Adenylate cyclase type 6 (Adcy6), Mus musculus

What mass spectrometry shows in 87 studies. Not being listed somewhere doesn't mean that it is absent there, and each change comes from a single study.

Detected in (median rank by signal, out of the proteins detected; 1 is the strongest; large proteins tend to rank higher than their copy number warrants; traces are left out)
- subcutaneous adipose tissue  #540 of 8700 (1 study)
- visceral adipose tissue  #660 of 8700 (1 study)
- thoracic aorta  #1100 of 7900 (1 study)
- cardiomyocytes  #1700 of 5800 (2 studies)
- colon epithelium (Mus musculus with Citrobacter rodentium)  #2200 of 6300 (1 study)
- embryonic fibroblasts  #2700 of 7200 (6 studies, 1200 to 5200)
- hepatoma cells  #3000 of 8600 (1 study)
- heart left ventricle  #2400 of 5100 (1 study)
- mesangial cells  #2000 of 3500 (1 study)
- glomerulus  #2700 of 6300 (3 studies, 980 to 4100)
- hypothalamus  #2800 of 6600 (2 studies, 2600 to 3000)
- colon epithelial cells  #2900 of 6800 (3 studies, 2700 to 3000)
- heart  #2600 of 5500 (9 studies, middle half 1800 to 3300)
- striatum  #3300 of 8300 (2 studies, 670 to 5800)
- right atrium  #2700 of 5500 (2 studies, 2100 to 3300)
- intestinal epithelial cells  #3100 of 7300 (1 study)
- fibroblasts  #3300 of 7900 (1 study)
- adipose tissue  #3000 of 6500 (1 study)
- right ventricle  #2600 of 4800 (2 studies, 2400 to 2800)
- kidney glomerulus  #3500 of 8800 (1 study)
- left atrium  #2700 of 5300 (2 studies, 2400 to 3100)
- distal colon  #3000 of 6000 (1 study)
- brown adipose tissue  #3100 of 6000 (5 studies, 720 to 3300)
- glomerular endothelial cells  #2600 of 4000 (1 study)
- skin fibroblasts  #3000 of 5400 (1 study)
- kidney  #3400 of 6300 (12 studies, middle half 2900 to 4100)
- proximal colon  #3300 of 5900 (1 study)
- left ventricle  #3000 of 4800 (3 studies, 2400 to 3100)
- circle of Willis  #2800 of 4000 (1 study)
- brain endothelial cells  #3600 of 6400 (2 studies, 3500 to 3700)
- subcutaneous white adipose tissue  #3900 of 6900 (2 studies, 2600 to 5100)
- ileum  #3800 of 6100 (1 study)
- podocytes  #4200 of 7400 (1 study)
- intestine  #4600 of 8000 (1 study)
- brain  #4600 of 7800 (5 studies, 2300 to 5400)
- hippocampus  #4500 of 7300 (3 studies, 3000 to 5600)
- thalamus  #5000 of 8800 (1 study)
- kidney tubules  #4300 of 6600 (1 study)
- spinal cord stem cell cultures  #4800 of 7700 (1 study)
- cerebral cortex  #4900 of 7800 (2 studies, 3900 to 5900)
- spinal cord macrophages  #5100 of 8400 (1 study)
- lung fibroblasts  #4800 of 7100 (1 study)
- glomeruli  #5600 of 9700 (1 study)
- embryo head  #4900 of 7400 (1 study)
- liver  #5100 of 8000 (2 studies, 3400 to 6700)
- hippocampal neurons  #5200 of 8000 (1 study)
- stomach  #5300 of 7700 (1 study)
- lung  #5700 of 8800 (2 studies, 5400 to 6000)

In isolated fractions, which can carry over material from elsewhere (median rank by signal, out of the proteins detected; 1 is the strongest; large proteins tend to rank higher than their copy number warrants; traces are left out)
- striatum, synaptosomes  #550 of 7800 (1 study)
- heart, membranes  #1500 of 4900 (1 study)

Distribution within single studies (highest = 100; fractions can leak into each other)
- left atrium 100, right atrium 85, left ventricle 47, right ventricle 44
- late 1-cell embryo 100, MII oocytes 76, 4-cell embryo 61, late 2-cell embryo 56, down to morula 8
- kidney 100, brain 77, liver 39
- fractions of 4T1 cells: small extracellular vesicles 100, large extracellular vesicles 59, motile vesicles 47, blebbisomes 34, down to 2800 g pellet 30

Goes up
- Compound 27 Elovl1 inhibitor (7 days) vs vehicle, in membrane fraction of bone marrow cells from INR leukemic mice co-cultured with bone marrow endothelial cells: 2.1-fold (n=3)
- 4 weeks vs 1 week of age, in brain of C57BL/6J mice: 1.8-fold (n=9)
- 8 weeks high-fat diet vs 8 weeks regular chow, in epididymal visceral white adipose tissue of mice: 9.5-fold (n=5)
- 4 weeks high-fat diet then 4 weeks chow vs 8 weeks regular chow, in epididymal visceral white adipose tissue of mice: 7.7-fold (n=5)
- 50 nM rapamycin (40 h) vs DMSO in Elp3 knockout cells, in mouse EPP2 pancreatic cancer cells with doxycycline-induced Cas9: 1.5-fold (n=5)
- 4 weeks vs 1 week of age, in kidney of C57BL/6J mice: 1.5-fold (n=10)
- tirapazamine-resistant subline (kept in 5 µM tirapazamine) vs parental line, in mouse MH22a hepatoma cells: 1.3-fold (n=3)

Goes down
- 8-cell embryo vs 4-cell embryo, in mouse oocytes and preimplantation embryos: 3.5-fold (n=3)
- Emc3 knockout vs floxed control, in brown adipose tissue of mice: 2.3-fold (n=3)
- DSS colitis day 10 vs healthy, in decellularized extracellular matrix of colon from mice: 1.8-fold (n=5)
- DSS colitis day 80 vs healthy, in decellularized extracellular matrix of colon from mice: 4.4-fold (n=5)
- wild-type C. rodentium-attached cells (6 dpi) vs uninfected, in EpCAM+ colonic epithelial cells sorted from distal colon of C57BL/6 mice: 1.8-fold (n=3)
- CRM12 C. rodentium-attached cells (6 dpi) vs uninfected, in EpCAM+ colonic epithelial cells sorted from distal colon of C57BL/6 mice: 1.4-fold (n=3)
- CYLD-deficient vs wild-type, day 3 of reprogramming, in mouse embryonic fibroblasts and early iPSC colonies during reprogramming with Yamanaka factors: 1.6-fold (n=3)
- CYLD-deficient vs wild-type, day 4 of reprogramming, in mouse embryonic fibroblasts and early iPSC colonies during reprogramming with Yamanaka factors: 1.7-fold (n=3)
- heterozygous Chchd10 mutant knock-in vs wild type, in heart tissue of mice: 1.9-fold (n=4)
- Pkp2 conditional knockout vs control, in right ventricle of mice: 1.4-fold (n=5)

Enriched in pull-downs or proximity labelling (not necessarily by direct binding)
- PSD95-TurboID in stratum oriens vs control TurboID, in biotinylated proteins captured from hippocampal CA1 of mice: quantified only in Stratum oriens (n=4)
- PSD95-TurboID in stratum radiatum vs control TurboID, in biotinylated proteins captured from hippocampal CA1 of mice: quantified only in Stratum radiatum (n=4)

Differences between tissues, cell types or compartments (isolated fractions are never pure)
- left atrium vs left ventricle, in heart tissue of mice: 2.1-fold higher (n=3)
- liver vs brain, in Mus musculus: 2-fold lower (n=2)
- mesangial cells vs endothelial cells, in Mus musculus: 1.6-fold higher (n=5)
- right atrium vs right ventricle, in heart tissue of mice: 1.8-fold higher (n=3)

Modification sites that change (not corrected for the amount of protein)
- S53 phosphorylation (Q01341): dexamethasone vs untreated, both insulin-stimulated, in mouse 3T3-L1 adipocytes differentiated in culture: 1.6-fold lower (n=4)
- S53 phosphorylation (Q01341): dexamethasone vs untreated, both unstimulated, in mouse 3T3-L1 adipocytes differentiated in culture: 1.9-fold lower (n=4)
- S53 phosphorylation (Q01341): 450 mOsm/l medium vs 350 mOsm/l control, both at 37 °C, in quiescent primary lung fibroblasts from mice, grown to confluence in culture: 1.6-fold higher (n=2)
- S573 phosphorylation (Q01341): chronic insulin vs untreated, both insulin-stimulated, in mouse 3T3-L1 adipocytes differentiated in culture: 1.8-fold lower (n=4)
- S573 phosphorylation (Q01341): dexamethasone vs untreated, both insulin-stimulated, in mouse 3T3-L1 adipocytes differentiated in culture: 1.8-fold lower (n=4)
- S573 phosphorylation (Q01341): dexamethasone vs untreated, both unstimulated, in mouse 3T3-L1 adipocytes differentiated in culture: 2.3-fold lower (n=4)
- T55 phosphorylation (Q01341): dexamethasone vs untreated, both unstimulated, in mouse 3T3-L1 adipocytes differentiated in culture: 2.9-fold lower (n=4)
- T55 phosphorylation (Q01341): TNF vs untreated, both unstimulated, in mouse 3T3-L1 adipocytes differentiated in culture: 4.4-fold lower (n=4)